## Zfp276 (Zinc finger protein 276), Rattus norvegicus

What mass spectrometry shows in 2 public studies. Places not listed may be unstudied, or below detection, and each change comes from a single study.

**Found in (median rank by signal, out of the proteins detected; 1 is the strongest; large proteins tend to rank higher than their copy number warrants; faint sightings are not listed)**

INS-1E cells; #3300 of 10000 (1 study)
bone marrow mesenchymal stromal cells; #2900 of 7300 (1 study)

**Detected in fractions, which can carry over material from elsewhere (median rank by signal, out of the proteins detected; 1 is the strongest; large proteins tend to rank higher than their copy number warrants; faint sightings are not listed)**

INS-1E cells, nucleus; #780 of 9300 (1 study)

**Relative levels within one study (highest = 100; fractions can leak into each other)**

fractions of INS-1E cells: nucleus 100, whole 9, membranes 9

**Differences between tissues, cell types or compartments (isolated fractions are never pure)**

nucleus vs total lysate [Rattus norvegicus INS-1E cells]: 9.9-fold higher (n=3)